Chlamydomonas reinhardtii CHLRE_05g242400v5 (Uncharacterized protein)

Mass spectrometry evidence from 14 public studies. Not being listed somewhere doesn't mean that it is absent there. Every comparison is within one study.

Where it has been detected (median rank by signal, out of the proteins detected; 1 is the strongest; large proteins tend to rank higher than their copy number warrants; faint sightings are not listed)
- cultured cells [#820 of 2600 (11 studies, middle half 550 to 1200)]

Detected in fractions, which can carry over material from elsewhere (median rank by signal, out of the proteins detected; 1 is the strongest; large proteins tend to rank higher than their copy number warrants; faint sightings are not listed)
- culture medium [#110 of 450 (1 study)]
- cultured cells, thylakoid membranes [#320 of 1300 (1 study)]
- cultured cells, thylakoids [#550 of 2200 (1 study)]